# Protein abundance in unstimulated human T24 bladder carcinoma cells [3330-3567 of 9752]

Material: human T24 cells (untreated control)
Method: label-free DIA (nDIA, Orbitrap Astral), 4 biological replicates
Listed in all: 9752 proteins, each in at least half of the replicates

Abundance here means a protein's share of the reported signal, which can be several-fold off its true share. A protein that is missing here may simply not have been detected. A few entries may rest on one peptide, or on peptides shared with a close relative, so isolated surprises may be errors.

Rank,Gene name,Name,Share (ppm)
3330,FADD,FAS-associated death domain protein,42
3331,LRPAP1,Alpha-2-macroglobulin receptor-associated protein,42
3332,EMC7,Endoplasmic reticulum membrane protein complex subunit 7,42
3333,EXOC1,Exocyst complex component 1,42
3334,OSBPL3,Oxysterol-binding protein-related protein 3,42
3335,VMA21,Vacuolar ATPase assembly integral membrane protein VMA21,42
3336,FBXO22,F-box only protein 22,42
3337,P3H2,Prolyl 3-hydroxylase 2,42
3338,GOLGB1,Golgin subfamily B member 1,42
3339,SMN1,Survival motor neuron protein,42
3340,PUM3,Pumilio homolog 3,42
3341,TRIM22,E3 ubiquitin-protein ligase TRIM22,42
3342,EPN1,Epsin-1,42
3343,EXOC6B,Exocyst complex component 6B,41
3344,LIMS1,LIM and senescent cell antigen-like-containing domain protein 1,41
3345,POFUT2,GDP-fucose protein O-fucosyltransferase 2,41
3346,CXorf38,Uncharacterized protein CXorf38,41
3347,HMBS,Porphobilinogen deaminase,41
3348,PANK4,4'-phosphopantetheine phosphatase,41
3349,RAMAC,RNA guanine-N7 methyltransferase activating subunit,41
3350,ACY1,Aminoacylase-1,41
3351,TRAPPC5,Trafficking protein particle complex subunit 5,41
3352,CMTR1,Cap-specific mRNA (nucleoside-2'-O-)-methyltransferase 1,41
3353,MIPEP,Mitochondrial intermediate peptidase,41
3354,MGAT2,"Alpha-1,6-mannosyl-glycoprotein 2-beta-N-acetylglucosaminyltransferase",41
3355,RIPK1,Receptor-interacting serine/threonine-protein kinase 1,41
3356,PBXIP1,Pre-B-cell leukemia transcription factor-interacting protein 1,41
3357,NSA2,Ribosome biogenesis protein NSA2 homolog,41
3358,MRPL51,Large ribosomal subunit protein mL51,41
3359,CPSF2,Cleavage and polyadenylation specificity factor subunit 2,41
3360,THUMPD3,tRNA (guanine(6)-N(2))-methyltransferase THUMP3,41
3361,SLC44A2,Choline transporter-like protein 2,41
3362,ATXN2,Ataxin-2,41
3363,EML1,Echinoderm microtubule-associated protein-like 1,41
3364,PIR,Pirin,41
3365,F3,Tissue factor,41
3366,SAAL1,Protein SAAL1,41
3367,FTSJ1,tRNA (cytidine(32)/guanosine(34)-2'-O)-methyltransferase,41
3368,ANLN,Anillin,41
3369,PAK1IP1,p21-activated protein kinase-interacting protein 1,41
3370,TRRAP,Transformation/transcription domain-associated protein,41
3371,ITCH,E3 ubiquitin-protein ligase Itchy homolog,41
3372,SIPA1L3,Signal-induced proliferation-associated 1-like protein 3,41
3373,COIL,Coilin,41
3374,TP53BP2,Apoptosis-stimulating of p53 protein 2,41
3375,GSK3A,Glycogen synthase kinase-3 alpha,41
3376,CMSS1,Protein CMSS1,41
3377,DDX52,Probable ATP-dependent RNA helicase DDX52,41
3378,DUSP12,Dual specificity protein phosphatase 12,41
3379,CYB5R2,NADH-cytochrome b5 reductase 2,41
3380,CCS,Copper chaperone for superoxide dismutase,41
3381,GUSB,Beta-glucuronidase,41
3382,AP1S1,AP-1 complex subunit sigma-1A,41
3383,MPG,DNA-3-methyladenine glycosylase,41
3384,SNX7,Sorting nexin-7,41
3385,VPS18,Vacuolar protein sorting-associated protein 18 homolog,41
3386,TAF9,Transcription initiation factor TFIID subunit 9,41
3387,GBP2,Guanylate-binding protein 2,41
3388,KIFBP,KIF-binding protein,41
3389,POLR2F,"DNA-directed RNA polymerases I, II, and III subunit RPABC2",41
3390,ACP2,Lysosomal acid phosphatase,41
3391,DPF2,Zinc finger protein ubi-d4,41
3392,PATL1,Protein PAT1 homolog 1,41
3393,UBR5,E3 ubiquitin-protein ligase UBR5,41
3394,ABCD2,ATP-binding cassette sub-family D member 2,41
3395,ATM,Serine-protein kinase ATM,41
3396,POLE4,DNA polymerase epsilon subunit 4,41
3397,RBMS1,"RNA-binding motif, single-stranded-interacting protein 1",41
3398,CHMP6,Charged multivesicular body protein 6,41
3399,SLC38A2,Sodium-coupled neutral amino acid symporter 2,41
3400,ATP6V0C,V-type proton ATPase 16 kDa proteolipid subunit c,41
3401,VCPIP1,Deubiquitinating protein VCPIP1,40
3402,AGTRAP,Type-1 angiotensin II receptor-associated protein,40
3403,CHURC1,Protein Churchill,40
3404,IKBKG,NF-kappa-B essential modulator,40
3405,PON2,Serum paraoxonase/arylesterase 2,40
3406,ZDHHC13,Palmitoyltransferase ZDHHC13,40
3407,SHTN1,Shootin-1,40
3408,RGS10,Regulator of G-protein signaling 10,40
3409,ABCB7,"Iron-sulfur clusters transporter ABCB7, mitochondrial",40
3410,YY1,Transcriptional repressor protein YY1,40
3411,PTP4A2,Protein tyrosine phosphatase type IVA 2,40
3412,WIPF2,WAS/WASL-interacting protein family member 2,40
3413,CNOT7,CCR4-NOT transcription complex subunit 7,40
3414,SNX15,Sorting nexin-15,40
3415,MARCHF5,E3 ubiquitin-protein ligase MARCHF5,40
3416,RAB3B,Ras-related protein Rab-3B,40
3417,GOSR2,Golgi SNAP receptor complex member 2,40
3418,ACADSB,"Short/branched chain specific acyl-CoA dehydrogenase, mitochondrial",40
3419,PTBP3,Polypyrimidine tract-binding protein 3,40
3420,VPS33B,Vacuolar protein sorting-associated protein 33B,40
3421,URB2,Unhealthy ribosome biogenesis protein 2 homolog,40
3422,MCRIP1,Mapk-regulated corepressor-interacting protein 1,40
3423,RPS19BP1,Active regulator of SIRT1,40
3424,DUSP23,Dual specificity protein phosphatase 23,40
3425,CHD1,Chromodomain-helicase-DNA-binding protein 1,40
3426,LAMC1,Laminin subunit gamma-1,40
3427,PXMP2,Peroxisomal membrane protein 2,40
3428,ABI1,Abl interactor 1,40
3429,MFAP1,Microfibrillar-associated protein 1,40
3430,NECTIN2,Nectin-2,40
3431,GNL3L,Guanine nucleotide-binding protein-like 3-like protein,40
3432,DCAKD,Dephospho-CoA kinase domain-containing protein,40
3433,LIG3,DNA ligase 3,40
3434,LARS2,"Leucine--tRNA ligase, mitochondrial",40
3435,ELP2,Elongator complex protein 2,40
3436,NFATC2IP,NFATC2-interacting protein,40
3437,TELO2,Telomere length regulation protein TEL2 homolog,40
3438,SRR,Serine racemase,40
3439,TBCC,Tubulin-specific chaperone C,40
3440,CSNK1E,Casein kinase I isoform epsilon,40
3441,STAM2,Signal transducing adapter molecule 2,40
3442,AASS,"Alpha-aminoadipic semialdehyde synthase, mitochondrial",40
3443,ASAP1,"Arf-GAP with SH3 domain, ANK repeat and PH domain-containing protein 1",40
3444,TRMT1,tRNA (guanine(26)-N(2))-dimethyltransferase,40
3445,ZFYVE19,Abscission/NoCut checkpoint regulator,40
3446,BCKDHA,"2-oxoisovalerate dehydrogenase subunit alpha, mitochondrial",40
3447,PTPRJ,Receptor-type tyrosine-protein phosphatase eta,40
3448,MARK2,Serine/threonine-protein kinase MARK2,40
3449,CYTH2,Cytohesin-2,40
3450,MX1,Interferon-induced GTP-binding protein Mx1,40
3451,RBM12B,RNA-binding protein 12B,40
3452,ECE1,Endothelin-converting enzyme 1,39
3453,CLP1,Polyribonucleotide 5'-hydroxyl-kinase Clp1,39
3454,WDR75,WD repeat-containing protein 75,39
3455,PTPN9,Tyrosine-protein phosphatase non-receptor type 9,39
3456,IQGAP3,Ras GTPase-activating-like protein IQGAP3,39
3457,MAP2K3,Dual specificity mitogen-activated protein kinase kinase 3,39
3458,BACC1,BPTF-associated chromatin complex component 1,39
3459,TRUB1,Pseudouridylate synthase TRUB1,39
3460,CNOT6,CCR4-NOT transcription complex subunit 6,39
3461,EMC8,ER membrane protein complex subunit 8,39
3462,ABCB1,ATP-dependent translocase ABCB1,39
3463,AKR1C3,Aldo-keto reductase family 1 member C3,39
3464,IFIT5,Interferon-induced protein with tetratricopeptide repeats 5,39
3465,SPAG1,Sperm-associated antigen 1,39
3466,QPRT,Nicotinate-nucleotide pyrophosphorylase [carboxylating],39
3467,POLR1E,DNA-directed RNA polymerase I subunit RPA49,39
3468,DHRS4,Dehydrogenase/reductase SDR family member 4,39
3469,NPEPL1,Probable aminopeptidase NPEPL1,39
3470,PTDSS1,Phosphatidylserine synthase 1,39
3471,RPTOR,Regulatory-associated protein of mTOR,39
3472,EPB41L3,Band 4.1-like protein 3,39
3473,LAMA5,Laminin subunit alpha-5,39
3474,OPTN,Optineurin,39
3475,TTI2,TELO2-interacting protein 2,39
3476,SLC39A7,Zinc transporter SLC39A7,39
3477,MTMR2,"Phosphatidylinositol-3,5-bisphosphate 3-phosphatase MTMR2",39
3478,MAPRE2,Microtubule-associated protein RP/EB family member 2,39
3479,ZNF622,Cytoplasmic 60S subunit biogenesis factor ZNF622,39
3480,HSF1,Heat shock factor protein 1,39
3481,ATXN3,Ataxin-3,39
3482,NFIB,Nuclear factor 1 B-type,39
3483,EPN3,Epsin-3,39
3484,BIRC6,Dual E2 ubiquitin-conjugating enzyme/E3 ubiquitin-protein ligase BIRC6,39
3485,TFIP11,Tuftelin-interacting protein 11,39
3486,GRN,Progranulin,39
3487,TCAF1,TRPM8 channel-associated factor 1,39
3488,POGZ,Pogo transposable element with ZNF domain,39
3489,CLIP2,CAP-Gly domain-containing linker protein 2,39
3490,TEX264,Testis-expressed protein 264,39
3491,NDUFB8,"NADH dehydrogenase [ubiquinone] 1 beta subcomplex subunit 8, mitochondrial",39
3492,CDK7,Cyclin-dependent kinase 7,39
3493,C2CD5,C2 domain-containing protein 5,39
3494,MRPL53,Large ribosomal subunit protein mL53,39
3495,CDC16,Cell division cycle protein 16 homolog,39
3496,ATP6V1D,V-type proton ATPase subunit D,39
3497,SYNGR1,Synaptogyrin-1,39
3498,NAGA,Alpha-N-acetylgalactosaminidase,39
3499,GCC1,GRIP and coiled-coil domain-containing protein 1,39
3500,BRD3,Bromodomain-containing protein 3,39
3501,NRF1,Nuclear respiratory factor 1,39
3502,MAN2C1,Alpha-mannosidase 2C1,39
3503,BCAS3,BCAS3 microtubule associated cell migration factor,39
3504,CREBBP,CREB-binding protein,39
3505,CTSL,Procathepsin L,39
3506,SCLY,Selenocysteine lyase,39
3507,FYTTD1,UAP56-interacting factor,39
3508,HIF1AN,Hypoxia-inducible factor 1-alpha inhibitor,38
3509,ABR,Active breakpoint cluster region-related protein,38
3510,NOTCH2,Neurogenic locus notch homolog protein 2,38
3511,NCKIPSD,NCK-interacting protein with SH3 domain,38
3512,NUP58,Nucleoporin p58/p45,38
3513,HCFC2,Host cell factor 2,38
3514,HSD17B11,Estradiol 17-beta-dehydrogenase 11,38
3515,NT5C3A,Cytosolic 5'-nucleotidase 3A,38
3516,ERG28,Ergosterol biosynthetic protein 28 homolog,38
3517,ARHGDIB,Rho GDP-dissociation inhibitor 2,38
3518,UTP4,U3 small nucleolar RNA-associated protein 4 homolog,38
3519,HCCS,Holocytochrome c-type synthase,38
3520,METTL13,eEF1A lysine and N-terminal methyltransferase,38
3521,PIK3R4,Phosphoinositide 3-kinase regulatory subunit 4,38
3522,TXLNG,Gamma-taxilin,38
3523,ARMC6,Armadillo repeat-containing protein 6,38
3524,CHMP1B,Charged multivesicular body protein 1b,38
3525,GGA1,ADP-ribosylation factor-binding protein GGA1,38
3526,CUX1,Homeobox protein cut-like 1,38
3527,UBE2R2,Ubiquitin-conjugating enzyme E2 R2,38
3528,ZCCHC3,Zinc finger CCHC domain-containing protein 3,38
3529,KDSR,3-ketodihydrosphingosine reductase,38
3530,POLR3E,DNA-directed RNA polymerase III subunit RPC5,38
3531,LARP7,La-related protein 7,38
3532,ARHGEF40,Rho guanine nucleotide exchange factor 40,38
3533,NUDT19,Acyl-coenzyme A diphosphatase NUDT19,38
3534,SMARCD2,SWI/SNF-related matrix-associated actin-dependent regulator of chromatin subfamily D member 2,38
3535,ATCAY,Caytaxin,38
3536,ACBD5,Acyl-CoA-binding domain-containing protein 5,38
3537,XRCC4,DNA repair protein XRCC4,38
3538,ARHGEF7,Rho guanine nucleotide exchange factor 7,38
3539,VIPAS39,Spermatogenesis-defective protein 39 homolog,38
3540,HTRA2,"Serine protease HTRA2, mitochondrial",38
3541,CCDC12,Coiled-coil domain-containing protein 12,38
3542,NOP10,H/ACA ribonucleoprotein complex subunit 3,38
3543,MRPS18A,Large ribosomal subunit protein mL66,38
3544,LOXL2,Lysyl oxidase homolog 2,38
3545,COQ9,"Ubiquinone biosynthesis protein COQ9, mitochondrial",38
3546,PCID2,PCI domain-containing protein 2,38
3547,QSOX2,Sulfhydryl oxidase 2,38
3548,DNAJB4,DnaJ homolog subfamily B member 4,38
3549,PCYT1A,Choline-phosphate cytidylyltransferase A,38
3550,TBC1D10B,TBC1 domain family member 10B,38
3551,TSTD1,Thiosulfate:glutathione sulfurtransferase,38
3552,RBM26,RNA-binding protein 26,38
3553,NT5DC1,5'-nucleotidase domain-containing protein 1,38
3554,DOCK5,Dedicator of cytokinesis protein 5,38
3555,SLC38A1,Sodium-coupled neutral amino acid symporter 1,38
3556,LRP1,Prolow-density lipoprotein receptor-related protein 1,38
3557,MRPS21,Small ribosomal subunit protein bS21m,38
3558,FASTKD5,"FAST kinase domain-containing protein 5, mitochondrial",38
3559,MTA1,Metastasis-associated protein MTA1,37
3560,ATAD2,ATPase family AAA domain-containing protein 2,37
3561,CHUK,Inhibitor of nuclear factor kappa-B kinase subunit alpha,37
3562,PRKCB,Protein kinase C beta type,37
3563,SCAF1,"Splicing factor, arginine/serine-rich 19",37
3564,PHC2,Polyhomeotic-like protein 2,37
3565,IFT25,Intraflagellar transport protein 25 homolog,37
3566,CETN2,Centrin-2,37
3567,STAT5A,Signal transducer and activator of transcription 5A,37